# TG 18:1_33:0

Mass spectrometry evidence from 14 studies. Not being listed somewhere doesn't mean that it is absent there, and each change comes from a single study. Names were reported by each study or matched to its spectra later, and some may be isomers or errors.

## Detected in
  blood plasma (Homo sapiens)  4 studies
  blood serum (Bos taurus)  1 study
  blood serum (Homo sapiens)  1 study
  adipose stem cells (Homo sapiens)  1 study
  umbilical cord blood plasma (Homo sapiens)  1 study
  MCF-7 cells (Homo sapiens)  1 study
  T-47D cells (Homo sapiens)  1 study
  feces (Homo sapiens)  1 study
  A549 cells (Homo sapiens)  1 study
  bone marrow-derived macrophages (Mus musculus)  1 study
  blood plasma (Mus musculus)  1 study
  liver (Mus musculus)  1 study

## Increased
  plasma of mice bearing A375 human melanoma xenografts | long-chain triglyceride ketogenic diet vs control diet | 3.1x (n=11)
  plasma of mice bearing A375 human melanoma xenografts | LCT-MCT ketogenic diet vs control diet | 2.4x (n=10)
  plasma of mice bearing WM3000 human melanoma xenografts | long-chain triglyceride ketogenic diet vs control diet | 4.3x (n=12)
  plasma of mice bearing WM3000 human melanoma xenografts | LCT-MCT ketogenic diet vs control diet | 3.4x (n=12); this study has 2 more such comparisons
  bone marrow-derived macrophages from male C57BL/6J mice | acetylated LDL preload vs untreated | 6.7x (n=4)
  bone marrow-derived macrophages from male C57BL/6J mice | TLR2 ligand (48 h) vs untreated | 3.2x (n=4)
  bone marrow-derived macrophages from male C57BL/6J mice | TLR3 ligand (48 h) vs untreated | 24x (n=4)
  bone marrow-derived macrophages from male C57BL/6J mice | TLR4 ligand (48 h) vs untreated | 51x (n=4); this study has 7 more such comparisons
  bone marrow-derived macrophages differentiated in culture from C57BL/6J mice | TLR3 ligand (24 h) vs untreated | 2.3x (n=4)
  bone marrow-derived macrophages differentiated in culture from C57BL/6J mice | TLR4 ligand (24 h) vs untreated | 2.5x (n=4)
  bone marrow-derived macrophages differentiated in culture from C57BL/6J mice | TLR2 ligand (48 h) vs untreated | 5x (n=4)
  bone marrow-derived macrophages differentiated in culture from C57BL/6J mice | TLR3 ligand (48 h) vs untreated | 11x (n=4); this study has 3 more such comparisons
  bone marrow-derived macrophages from C57BL/6J mice | TLR2 ligand (48 h) vs untreated, wild type | 7.5x (n=4)
  bone marrow-derived macrophages from C57BL/6J mice | TLR3 ligand (48 h) vs untreated, wild type | 12x (n=3)
  bone marrow-derived macrophages from C57BL/6J mice | TLR4 ligand (48 h) vs untreated, wild type | 28x (n=4)
  bone marrow-derived macrophages from C57BL/6J mice | TLR2 ligand (48 h) vs untreated, TRIF knockout | 6.2x (n=4); this study has 2 more such comparisons
  bone marrow-derived macrophages from C57BL/6J mice | TLR2 ligand (48 h) vs untreated | 6.8x (n=4)
  bone marrow-derived macrophages from C57BL/6J mice | TLR3 ligand (48 h) vs untreated | 29x (n=4)
  bone marrow-derived macrophages from C57BL/6J mice | TLR4 ligand (48 h) vs untreated | 29x (n=4)
  bone marrow-derived macrophages from C57BL/6J mice | TLR7 ligand (48 h) vs untreated | 37x (n=4); this study has 2 more such comparisons
  bone marrow-derived macrophages from C57BL/6J mice, wild-type | interferon-beta vs untreated | 2.4x (n=4)
  bone marrow-derived macrophages from C57BL/6J mice, wild-type | interferon-gamma vs untreated | 3.2x (n=4)
  bone marrow-derived macrophages from C57BL/6J mice, wild-type | TLR3 ligand vs untreated | 11x (n=4)
  bone marrow-derived macrophages from C57BL/6J mice, wild-type | TLR4 ligand vs untreated | 19x (n=4); this study has 4 more such comparisons
  human MCF-7 breast cancer cells | giredestrant (1 nM, 7 days) vs DMSO | 1.5x (n=4)
  human MCF-7 breast cancer cells | giredestrant plus palbociclib (7 days) vs DMSO | 2.6x (n=4)

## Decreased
  human T-47D breast cancer cells | giredestrant plus palbociclib (7 days) vs DMSO | 1.6x (n=4)